α-Ketoglutarate supplementation and TCA cycle metabolites in nuclear fractions of glutamine-starved human H3K27M DIPG cells

H3K27M diffuse intrinsic pontine glioma cells, derived from a patient, were kept in glutamine-free medium with or without added α-ketoglutarate. α-Ketoglutarate can replace glutamine as a TCA cycle input. It is also the cofactor that JMJD3 needs to demethylate H3K27me3. Metabolites were measured by GC-MS in a nuclear fraction.

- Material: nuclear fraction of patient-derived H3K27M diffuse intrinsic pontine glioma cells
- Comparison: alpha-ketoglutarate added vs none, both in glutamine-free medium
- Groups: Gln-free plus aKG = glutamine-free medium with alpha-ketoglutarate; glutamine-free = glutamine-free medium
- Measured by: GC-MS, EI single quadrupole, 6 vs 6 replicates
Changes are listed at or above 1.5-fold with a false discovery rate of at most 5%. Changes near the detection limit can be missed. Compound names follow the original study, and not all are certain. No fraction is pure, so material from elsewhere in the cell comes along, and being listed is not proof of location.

Of 8 compounds compared, 1 was higher and none lower in “Gln-free plus aKG” than in “glutamine-free”.

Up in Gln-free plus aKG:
metabolite	fold change	replicates agreeing
2-Oxoglutaric acid	2.9x	6/6

2-Oxoglutarate (α-ketoglutarate) rose 2.9-fold, which matches the supplement reaching the cells. The replicates are repeat cultures of patient-derived cell lines, not separate patients.